# NCU06997 Gamma interferon inducible lysosomal thiol reductase in Neurospora crassa

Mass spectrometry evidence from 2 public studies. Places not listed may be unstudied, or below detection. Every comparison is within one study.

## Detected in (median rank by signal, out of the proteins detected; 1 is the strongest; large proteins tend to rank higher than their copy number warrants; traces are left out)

- cultured cells	no. 1800 of 3600 (1 study)
- mycelium	no. 2200 of 3600 (1 study)
- conidia	no. 2400 of 3600 (1 study)